## Human plasma lipids 4 hours after a control fat meal compared with the fasting baseline

Healthy adults ate a test meal made with a control fat blend of corn, safflower, sunflower and olive oils, and their plasma was sampled before the meal and 4 hours afterwards. This arm served as the placebo in a crossover study of a gamma-linolenic acid meal. Lipids were measured by reversed-phase LC-MS on a QTOF instrument in positive mode and quantified against internal standards.

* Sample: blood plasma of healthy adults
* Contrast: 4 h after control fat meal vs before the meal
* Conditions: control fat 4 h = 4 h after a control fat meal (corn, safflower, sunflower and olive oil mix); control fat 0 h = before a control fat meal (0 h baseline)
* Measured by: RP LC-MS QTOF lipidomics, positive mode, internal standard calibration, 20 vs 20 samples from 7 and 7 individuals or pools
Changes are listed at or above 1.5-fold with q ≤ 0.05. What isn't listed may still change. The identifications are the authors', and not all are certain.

Of 251 compounds compared, 24 were higher and none lower in “control fat 4 h” than in “control fat 0 h”.

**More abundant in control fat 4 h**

| Compound | Fold | Same direction in |
| --- | --- | --- |
| TG 48:4 | 18x | 20/20 |
| TG 42:1 | 16x | 20/20 |
| TG 44:2 | 16x | 20/20 |
| TG 46:3 | 11x | 20/20 |
| TG 40:0 | 10x | 20/20 |
| TG 44:1 | 9.8x | 20/20 |
| TG 46:2 | 9.2x | 20/20 |
| TG 48:3 | 8.4x | 20/20 |
| TG 46:1 | 6.3x | 20/20 |
| TG 42:0 | 5.9x | 20/20 |
| TG 44:0 | 4.5x | 20/20 |
| TG 58:3 | 3.2x | 20/20 |
| TG 56:2 | 3.1x | 20/20 |
| TG 60:3 | 3x | 19/20 |
| TG 56:1 | 2.6x | 19/20 |
| TG 54:4 | 2.6x | 19/20 |
| TG 58:2 | 2.5x | 20/20 |
| TG 60:4 | 2.5x | 20/20 |
| TG 60:2 | 2.4x | 20/20 |
| TG 54:5 | 2.3x | 19/20 |
| TG 58:1 | 2.2x | 20/20 |
| PE 36:1 | 1.8x | 19/20 |
| LPE 18:2 | 1.8x | 19/20 |
| PE 34:2 | 1.7x | 20/20 |

The changes are almost entirely rises in triglycerides, as expected when dietary fat enters the blood in chylomicrons. The largest rises are in short-chain triglycerides (TG 40:0 to TG 48:4) rather than in the C52 to C54 species typical of vegetable oils, which suggests a contribution from other components of the meal. A few PE species and LPE 18:2 rise modestly. The 20 samples per group are repeat test days from 7 individuals.